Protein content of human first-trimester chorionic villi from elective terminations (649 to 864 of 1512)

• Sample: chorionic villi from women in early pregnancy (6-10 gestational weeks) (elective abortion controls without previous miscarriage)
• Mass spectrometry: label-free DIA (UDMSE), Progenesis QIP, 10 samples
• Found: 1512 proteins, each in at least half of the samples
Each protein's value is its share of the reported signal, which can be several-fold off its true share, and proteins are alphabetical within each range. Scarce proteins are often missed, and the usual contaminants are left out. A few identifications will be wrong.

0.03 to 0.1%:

• ACLY
• ADCY10
• BGN
• CBL
• CCDC136
• CDC7
• CLTA
• CPNE4
• CPNE8
• CPNE9
• CSRP1
• CTAG2
• CTNNB1
• EHD3
• EIF2S1
• EIF3B
• EIF3I
• EIF4A2
• EIF5A
• EML4
• FAM163A
• FGF8
• FSCN1
• G6PD
• GAPDHS
• GDI1
• GDI2
• GNAS
• HBE1
• HEATR5A
• HNRNPA1L2
• HP1BP3
• HSPA1A/HSPA1B
• HSPA6/HSPA7
• ILF2
• MAN1A2
• MANF
• MFSD10
• MTA2
• NONO
• NOP58
• PAPPA2
• PROB1
• PSMD11
• QSOX1
• RAB2A
• RAB4B
• RAN
• REV1
• RMDN3
• RPL11
• RPL21
• RPL31
• RPS25
• SAR1A
• SERPINF1
• SH3GLB2
• SLC27A2
• SNAP23
• SPTB
• SRP72
• SUCLG2
• SUMF2
• TPD52L2
• TPM2
• TPP1
• TTR
• UBE2N/UBE2NL
• UQCRH/UQCRHL
• VWA3B

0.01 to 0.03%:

• A1BG
• ABHD11
• ACADS
• ANKMY1
• ANKRD24
• AP3B2
• APCDD1
• APEX1
• APOA4
• ARHGDIA
• ASNSD1
• ATP1A1
• ATP5F1D
• ATP5PD
• ATP6V1H
• BCL9L
• C10orf90
• C1QBP
• C6
• C9
• CAPN1
• CAPZA2
• CAT
• CAVIN2
• CBX3
• CCAR2
• CCDC121
• CCDC62
• CCDC88A
• CNN2
• CNN3
• COMT
• CORO1A
• CORO1B
• CPNE6
• CS
• CSHL1
• CSNK2A1/CSNK2A3
• CYCS
• DAD1
• DNAJB14
• DNAJC10
• DNAJC18
• DPYSL2
• DPYSL5
• DYNC1LI1
• EIF4H
• EPB42
• ERLEC1
• ERLIN2
• ETFBKMT
• FAM3C
• FER
• FER1L6
• FTH1
• GNAI3
• GNB3
• GOLGA6C
• GOLPH3
• GORASP2
• GSTK1
• GSTP1
• H3-3A
• HLA-A
• IGFBP7
• IGHA1
• IGHG2
• IGHG3
• IGKV2-40/IGKV2D-40/IGKV2-28/…
• IGKV3D-11/IGKV3-11/IGKV3D-15
• ISYNA1
• KISS1
• KMO
• KRT20
• LASP1
• LDHAL6B
• LRRC1
• LTF
• LY75
• LYPLA1
• MAOB
• MDH1
• MRC2
• MRPL10
• MRPL45
• MYH13
• NARS1
• NME2/NME2P1/NME1
• NPEPPS/NPEPPSL1
• NSFL1C
• OSTC
• P3H1
• PCBP3
• PDCD4
• PGAM4
• PLS3
• PMFBP1
• PRDX5
• PSG7
• PSG8
• PSMD13
• PSMD3
• PTPN1
• PXDN
• RAB10
• RAB4A
• RAB6C/RAB6D
• RAB8B
• RAC2
• RALY
• RAPGEF1
• RCN2
• RHOA
• RPL17
• RPL26
• RPL28
• RPS10
• RPS24
• RPS26/RPS26P11
• RTCB
• RUFY2
• S100A9
• SART3
• SEC11B
• SEPTIN8
• SH3BP5
• SMPD3
• SPR
• SRSF4/SRSF5
• ST13/ST13P4
• STOM
• STT3B
• STX12
• SURF4
• TAGLN
• TARDBP
• TFAP2A
• THAP2
• TM9SF2
• TPBG
• TRIM25
• TUSC3
• U2AF2
• YWHAB
• YWHAE
• ZC2HC1A